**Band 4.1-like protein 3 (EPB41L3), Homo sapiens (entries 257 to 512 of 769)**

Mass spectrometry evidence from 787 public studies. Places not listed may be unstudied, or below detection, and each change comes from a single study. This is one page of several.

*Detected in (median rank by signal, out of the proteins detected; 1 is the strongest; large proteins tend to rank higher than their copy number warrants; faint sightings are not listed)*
head and neck squamous cell carcinoma tumor — rank 2400 of 9200 (1 study)
MNT-1 cells — rank 1900 of 5800 (2 studies, 1600 to 2200)
internal thoracic artery endothelial cells — rank 1400 of 3000 (1 study)
left atrium — rank 1900 of 5300 (1 study)
platelets — rank 1500 of 3300 (4 studies, 1100 to 2000)
SUM159PT cells — rank 2100 of 6800 (2 studies, 1900 to 2400)
RPE1 cells — rank 1900 of 5100 (2 studies, 1700 to 2000)
stem cell-derived islets — rank 1800 of 4700 (1 study)
SK-MEL-2 cells — rank 2100 of 6600 (1 study)
MV4-11 cells — rank 2200 of 6700 (5 studies, 1100 to 3500)
vertebra bone marrow — rank 2000 of 5400 (1 study)
dental pulp stem cells — rank 1800 of 4400 (1 study)
lung — rank 1500 of 3400 (9 studies, middle half 1100 to 2500)
pelvis bone marrow — rank 2000 of 5500 (1 study)
telencephalic organoids — rank 2000 of 5900 (1 study)
tumor — rank 2100 of 6200 (1 study)
U1 cells (Homo sapiens with Human immunodeficiency virus 1) — rank 2100 of 6400 (1 study)
glioblastoma primary cells — rank 1500 of 3200 (1 study)
A549-ACE2 cells — rank 1900 of 5100 (1 study)
epidermis — rank 1400 of 2600 (1 study)
exocrine pancreas — rank 2200 of 6700 (1 study)
A549-ACE2 cells (Homo sapiens with Severe acute respiratory syndrome coronavirus 2) — rank 2000 of 5200 (1 study)
SK-MEL-147 cells — rank 2500 of 8000 (1 study)
double-positive cells — rank 2100 of 5800 (1 study)
MRC-5 cells — rank 1600 of 3500 (1 study)
DAOY cells — rank 2100 of 5900 (2 studies, 2100 to 2200)
SK-N-BE(2) cells — rank 2300 of 6600 (2 studies, 970 to 3600)
hCMEC/D3 cells — rank 2100 of 5500 (2 studies, 2000 to 2200)
MOLM-13 cells — rank 2100 of 5800 (3 studies, 870 to 2300)
pelvis — rank 2100 of 5400 (1 study)
breast tumor — rank 1900 of 4500 (4 studies, 1700 to 2100)
OMM2.5 cells — rank 1700 of 3400 (1 study)
RH36 cells — rank 1900 of 4300 (1 study)
tumor-associated macrophages — rank 2000 of 4700 (2 studies, 640 to 3300)
pancreas — rank 1500 of 2600 (3 studies, 1100 to 1800)
pluripotent stem cells — rank 2200 of 5600 (1 study)
iPSC-derived retinal pigment epithelium — rank 2500 of 7600 (1 study)
PC-3 cells — rank 2000 of 4900 (8 studies, middle half 1000 to 2600)
vertebra — rank 2200 of 5700 (1 study)
thoracic aorta — rank 2400 of 6800 (1 study)
2-cell embryo — rank 2300 of 6100 (1 study)
pancreatic tumor stroma — rank 1300 of 1900 (1 study)
HFF-1 cells — rank 2500 of 7200 (2 studies, 2300 to 2800)
tonsil — rank 2100 of 5000 (1 study)
skull bone marrow — rank 2000 of 4300 (1 study)
skull — rank 2200 of 5100 (1 study)
IMR-90 cells — rank 2600 of 7500 (1 study)
EA.hy926 cells — rank 2700 of 7900 (2 studies, 2200 to 3200)
HEL92.1.7 cells — rank 2300 of 5800 (1 study)
myoblasts — rank 1800 of 3400 (1 study)
left ventricle — rank 2400 of 6200 (3 studies, 2400 to 3200)
kidney organoids — rank 1900 of 3800 (2 studies, 1500 to 2300)
liver sinusoidal endothelial cells — rank 2600 of 6800 (1 study)
oral squamous cell carcinoma — rank 2100 of 4600 (1 study)
UMRC-2 cells — rank 1500 of 2400 (1 study)
urinary bladder — rank 2100 of 4600 (1 study)
heart left ventricle — rank 2600 of 6800 (2 studies, 2500 to 2700)
fibroblastic foci — rank 1600 of 2700 (1 study)
peripheral blood mononuclear cells — rank 2500 of 6300 (3 studies, 1700 to 3300)
placenta — rank 1600 of 2500 (1 study)
myoblasts (Homo sapiens with Zika virus) — rank 1800 of 3300 (1 study)
germinal vesicle oocytes — rank 2500 of 6000 (1 study)
Expi293F cells — rank 1900 of 3400 (1 study)
OMM2.3 cells — rank 1900 of 3300 (1 study)
colorectal tumor — rank 2300 of 5100 (4 studies, 1300 to 2800)
U937 cells — rank 2500 of 6100 (4 studies, 1200 to 4500)
SEM cells — rank 2900 of 8100 (1 study)
NCI-H929 cells — rank 3000 of 8500 (1 study)
hepatic progenitor cells — rank 1900 of 3400 (1 study)
SU-DIPGXIII cells — rank 1700 of 2600 (1 study)
HFFF2 cells (Homo sapiens with Human betaherpesvirus 5) — rank 2700 of 6800 (1 study)
SET-2 cells — rank 2600 of 5900 (1 study)
Huh7 xenograft tumor (Homo sapiens with Mus musculus) — rank 2200 of 4400 (1 study)
HepaRG cells — rank 1600 of 2400 (1 study)
RERF-LC-KJ cells — rank 1900 of 3300 (1 study)
fibroblasts — rank 2300 of 4700 (2 studies, 1400 to 3200)
AML cells — rank 2600 of 6200 (2 studies, 660 to 4600)
aortic valve — rank 2100 of 3800 (1 study)
intermediate monocytes — rank 2200 of 4100 (1 study)
BE(2)-C cells — rank 2000 of 3500 (1 study)
bronchoalveolar lavage fluid — rank 2300 of 4600 (1 study)
embryoid bodies — rank 2900 of 7200 (1 study)
myotubes — rank 2100 of 3700 (2 studies, 1500 to 2800)
exocrine pancreas parenchyma — rank 2700 of 5900 (1 study)
mature monocyte-derived dendritic cells (Homo sapiens with human herpesvirus 1) — rank 2100 of 3800 (1 study)
trophoblast stem cells — rank 2500 of 5200 (2 studies, 2300 to 2700)
muscle-tendon tissue — rank 1900 of 3000 (1 study)
mitral valve — rank 1900 of 3000 (1 study)
trophectoderm-like cells — rank 3300 of 8600 (1 study)
THP-1 macrophages (Homo sapiens with Vaccinia virus) — rank 3000 of 7200 (1 study)
CD34+ hematopoietic stem/progenitor cells — rank 3000 of 7000 (1 study)
PC-3 and PC-3M cells — rank 1800 of 2600 (1 study)
SK-MEL-239 cells — rank 2400 of 4700 (1 study)
HaCaT cells (Homo sapiens with Human alphaherpesvirus 1) — rank 2700 of 5800 (1 study)
right atrial appendage — rank 2200 of 3900 (1 study)
neural progenitor cells — rank 3100 of 7300 (3 studies, 2800 to 5100)
THP-1 macrophages — rank 2000 of 3100 (5 studies, 980 to 3700)
H4 cells — rank 2600 of 5100 (1 study)
brainstem organoids — rank 2000 of 3000 (1 study)
mature monocyte-derived dendritic cells — rank 2300 of 3800 (1 study)
monocyte-derived mature dendritic cells — rank 2300 of 3900 (1 study)
coronary artery smooth muscle cells — rank 2200 of 3600 (2 studies, 1900 to 2600)
neuroepithelial stem cells — rank 2100 of 3200 (1 study)
carotid atherosclerotic plaque — rank 2500 of 4400 (1 study)
ovarian tumor — rank 3200 of 7300 (3 studies, 2600 to 3800)
liver metastasis — rank 3100 of 7000 (1 study)
femoral artery — rank 2300 of 3600 (1 study)
HaCaT cells — rank 3300 of 7700 (2 studies, 2700 to 3900)
monocyte-derived mature dendritic cells (Homo sapiens with Human alphaherpesvirus 2) — rank 2300 of 3900 (1 study)
monocyte-derived mature dendritic cells (Homo sapiens with Human alphaherpesvirus 1) — rank 2400 of 3900 (1 study)
retinal pigment epithelium — rank 3200 of 7100 (1 study)
bone marrow mesenchymal stromal cells — rank 2600 of 4800 (2 studies, 2000 to 3200)
metastatic pancreatic ductal adenocarcinoma tumor — rank 3200 of 7000 (1 study)
mature monocyte-derived dendritic cells (Homo sapiens with human herpesvirus 2) — rank 2400 of 3800 (1 study)
Burkitt lymphoma tumor — rank 2700 of 4900 (1 study)
soleus muscle — rank 3000 of 5800 (1 study)
gingival fibroblasts (Homo sapiens with Human alphaherpesvirus 1) — rank 2800 of 5200 (1 study)
OCI-AML3 cells — rank 3100 of 6000 (1 study)
OVCAR-3 cells — rank 3700 of 8700 (2 studies, 3600 to 3800)
teratoma — rank 2300 of 3400 (1 study)
HFF-1 cells (Homo sapiens with Human betaherpesvirus 5) — rank 2800 of 5100 (1 study)
mobilized peripheral blood CD34+ cells — rank 3600 of 8300 (1 study)
ABC-1 cells — rank 2300 of 3300 (1 study)
THP-1 cells — rank 3200 of 6200 (6 studies, 1200 to 4300)
brain organoids (Homo sapiens with Oropouche virus) — rank 2900 of 5200 (1 study)
ovarian carcinoma — rank 2700 of 4400 (1 study)
UT-7 cells — rank 3100 of 5900 (1 study)
SCC13 cells — rank 2700 of 4400 (1 study)
Huh7 cells (Homo sapiens with Severe acute respiratory syndrome coronavirus 2) — rank 3600 of 7600 (1 study)
Huh7 cells — rank 3900 of 8200 (3 studies, 3600 to 5700)
endometrium — rank 2700 of 4000 (1 study)
choroid plexus organoids — rank 3400 of 6300 (1 study)
HT-29 cells — rank 4200 of 9400 (2 studies, 2400 to 5900)
dermal lymphatic endothelial cells — rank 3000 of 4600 (1 study)
osteoblasts — rank 3700 of 7100 (1 study)
urothelial cells (Homo sapiens with BK polyomavirus) — rank 3800 of 7500 (1 study)
urothelial cells — rank 3800 of 7500 (1 study)
induced pluripotent stem cells — rank 3900 of 7800 (12 studies, middle half 2600 to 4500)
colon organoids — rank 3900 of 7500 (1 study)
MAST109 cells — rank 4200 of 8700 (1 study)
SNU-423 cells — rank 3600 of 6600 (1 study)
enteroids — rank 3600 of 6300 (1 study)
PNT1A cells — rank 3300 of 5300 (1 study)
liver — rank 3200 of 4800 (10 studies, middle half 2000 to 3500)
bile duct — rank 3100 of 4600 (1 study)
peripheral blood leukemia cells — rank 3400 of 5600 (1 study)
ME-1 cells — rank 3500 of 5800 (1 study)
WM239A cells — rank 3900 of 7200 (1 study)
iPSC-derived midbrain progenitor cells — rank 3800 of 6700 (1 study)
1321N1 cells — rank 4800 of 11000 (1 study)
A375 cells — rank 3700 of 6100 (3 studies, 3300 to 4100)
Kasumi-1 cells — rank 3600 of 5900 (1 study)
cancer cell lines — rank 4100 of 7300 (1 study)
KG-1 cells — rank 3800 of 6000 (1 study)
myocardium — rank 3800 of 6000 (1 study)
SD-1 cells — rank 3800 of 5700 (1 study)
RS4;11 cells — rank 3900 of 5800 (1 study)
articular chondrocytes — rank 4400 of 7200 (1 study)
HepG2 cells — rank 4800 of 8200 (4 studies, 1700 to 5100)
MCF-7 cells — rank 4700 of 7600 (2 studies, 4600 to 4700)
iPSC-derived endothelial cells — rank 4500 of 6700 (1 study)
jejunal enteroids — rank 4500 of 6700 (1 study)
cancer-associated fibroblasts — rank 4400 of 6400 (1 study)
Caco-2 cells — rank 4800 of 7400 (1 study)
MDA-MB-468 cells — rank 5800 of 11000 (1 study)
gastric cancer cell lines — rank 5000 of 7500 (1 study)
Caco-2 cells (Homo sapiens with Severe acute respiratory syndrome coronavirus 2) — rank 5000 of 7400 (1 study)
HFFF-TERT fibroblasts (Homo sapiens with Human betaherpesvirus 5) — rank 5200 of 7800 (1 study)
LS180 cells — rank 6400 of 11000 (1 study)

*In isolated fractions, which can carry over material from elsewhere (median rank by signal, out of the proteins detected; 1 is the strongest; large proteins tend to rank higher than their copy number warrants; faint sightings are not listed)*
brain, sarkosyl-insoluble fraction — rank 25 of 2500 (1 study)
angular gyrus, sarkosyl-insoluble fraction — rank 60 of 7500 (1 study)
cerebral cortex, insoluble fraction — rank 24 of 1200 (1 study)
cerebral cortex, synaptoneurosomes — rank 60 of 5400 (1 study)
prefrontal cortex, extracellular vesicles — rank 29 of 820 (1 study)
hippocampus, lysis buffer extract — rank 72 of 4300 (1 study)
hippocampus, extracellular vesicles — rank 38 of 870 (1 study)
caudate nucleus, extracellular vesicles — rank 42 of 840 (1 study)
YTS-1 cells, extracellular vesicles — rank 30 of 410 (1 study)
substantia nigra pars compacta, neuromelanin granules — rank 51 of 1200 (1 study)
iPSC-derived astrocytes, extracellular vesicles — rank 94 of 3600 (1 study)
angular gyrus, Sarkosyl-soluble fraction — rank 100 of 4000 (1 study)
brain microvessels, microvessels — rank 66 of 1600 (1 study)
spinal cord, synaptoneurosomes — rank 120 of 5500 (1 study)
frontal cortex, sarkosyl-insoluble fraction — rank 70 of 1400 (2 studies, 53 to 87)
parietal cortex, extracellular matrix — rank 46 of 590 (1 study)
LAPC-4 cells, extracellular vesicles — rank 150 of 5600 (1 study)
iPSC-derived astrocytes, extracellular vesicles (Homo sapiens with JC polyomavirus) — rank 120 of 3600 (1 study)
hippocampus, RIPA buffer extract — rank 140 of 4200 (1 study)
white matter, extracellular vesicles — rank 130 of 3500 (1 study)
spinal cord, insoluble fraction — rank 61 of 690 (1 study)
cerebral cortex, synaptosomes — rank 69 of 840 (1 study)
cerebral cortex, microvessels — rank 200 of 6100 (1 study)
iPSC-derived cortical neurons, insoluble fraction — rank 160 of 3200 (1 study)
U2OS cells, microtubule-enriched residue — rank 150 of 2800 (1 study)
subventricular zone, extracellular matrix — rank 85 of 700 (1 study)
NB-EBC1 cells, plasma membrane — rank 240 of 5000 (1 study)
PLB-985 cells, extracellular vesicles — rank 130 of 1500 (1 study)
NBL-S cells, plasma membrane — rank 240 of 4800 (1 study)
PLB-985 cells, extracellular vesicles (Homo sapiens with Aspergillus fumigatus) — rank 150 of 1500 (1 study)
MOLM-14 cells, extracellular vesicles — rank 200 of 2800 (1 study)
fetal cortex cerebroids, cellular CHAPS-soluble fraction — rank 200 of 2700 (1 study)
Kelly cells, plasma membrane — rank 230 of 3400 (1 study)
Expi293F cells, extracellular vesicles — rank 220 of 2900 (1 study)
brain white matter, myelin — rank 280 of 4600 (1 study)
fetal cortex cerebroids, insoluble extracellular matrix fraction — rank 210 of 2500 (1 study)
frontal cortex, extracellular matrix — rank 130 of 900 (1 study)
PC-3 cells, membranes — rank 300 of 4600 (1 study)
retina, lysis buffer extract — rank 320 of 4400 (1 study)
brain, extracellular matrix — rank 170 of 1200 (1 study)
middle frontal gyrus, membranes — rank 200 of 1700 (1 study)
brain, total lysate — rank 160 of 1100 (1 study)
monocyte-derived macrophages, cell surface — rank 150 of 890 (1 study)
fetal cortex cerebroids, soluble ECM fraction — rank 260 of 2800 (1 study)
HEK293 cells, mitochondria — rank 290 of 3400 (5 studies, 160 to 780)
hippocampus, extracellular matrix — rank 120 of 500 (1 study)
cingulate gyrus, sarkosyl-insoluble fraction — rank 180 of 1100 (1 study)
frontal cortex, high-speed pellet — rank 180 of 1100 (1 study)
cerebral cortex, sarkosyl-insoluble fraction — rank 230 of 1800 (1 study)
prefrontal cortex, large extracellular vesicles — rank 180 of 1100 (1 study)
adipocytes, mitochondria — rank 250 of 2000 (1 study)
retina, RIPA buffer extract — rank 370 of 4600 (1 study)
HUVEC, extracellular matrix deposit — rank 230 of 1700 (1 study)
HEK293T cells, extracellular vesicles — rank 300 of 2100 (3 studies, 47 to 300)
retina, extracellular vesicles — rank 240 of 1300 (1 study)
kidney tubulointerstitium, extracellular matrix-enriched fraction — rank 260 of 1500 (1 study)
brain, extracellular vesicles — rank 340 of 2400 (2 studies, 160 to 510)
metastatic melanoma tissue, extracellular vesicles — rank 530 of 6000 (1 study)
frontal cortex, aggregate-depleted supernatant — rank 270 of 1500 (1 study)
HEK293T cells, REEP5-positive ER membrane vesicles — rank 420 of 3700 (1 study)
ARPE-19 cells, early endosomes — rank 370 of 2600 (1 study)
NGP cells, plasma membrane — rank 540 of 5500 (1 study)
IMR-5 cells, plasma membrane — rank 520 of 4500 (1 study)
cardiac progenitor cells, extracellular vesicles — rank 290 of 1300 (1 study)
kidney organoids, cellular fraction — rank 530 of 4100 (1 study)
MCF10A cells, extracellular vesicles — rank 270 of 1000 (1 study)
neuroblastoma xenograft, plasma membrane — rank 550 of 4300 (1 study)
HEK293T cells, microsomes — rank 790 of 6400 (1 study)
Brodmann area 39 cortex, sarkosyl-insoluble fraction — rank 350 of 1200 (1 study)
U2OS cells, mitochondrial membranes — rank 600 of 3600 (1 study)
HS-5 cells, culture medium — rank 450 of 1900 (1 study)
HUVEC, culture medium — rank 660 of 3100 (1 study)
HEK293 cells, exported nanoparticle-condensate complexes — rank 620 of 2500 (1 study)
HBEC34-KT cells, culture medium — rank 880 of 5000 (1 study)
U2OS cells, mitochondria-enriched membranes — rank 800 of 3900 (1 study)
iPSC-derived astrocytes, culture medium — rank 720 of 3100 (1 study)
K562 cells, mitochondria — rank 730 of 3100 (1 study)
NCCIT cells, membranes — rank 780 of 3400 (1 study)
SH-SY5Y cells, plasma membrane — rank 930 of 4600 (1 study)
U2OS cells, mitochondria — rank 630 of 2100 (1 study)
iPSC-derived cardiac fibroblast matrix, decellularized extracellular matrix — rank 1000 of 5700 (1 study)
retinal pigment epithelium, mitochondria-enriched fraction — rank 920 of 4100 (1 study)
HEK293 cells, chromatin — rank 990 of 4500 (1 study)
HEK293 cells, soluble fraction — rank 1100 of 4300 (1 study)
engineered vascular tissue, ECM-enriched extract (guanidine) — rank 1700 of 7800 (1 study)
HEK293F cells, nucleus — rank 1400 of 5100 (1 study)
engineered vascular tissue, soluble extract — rank 2000 of 8100 (1 study)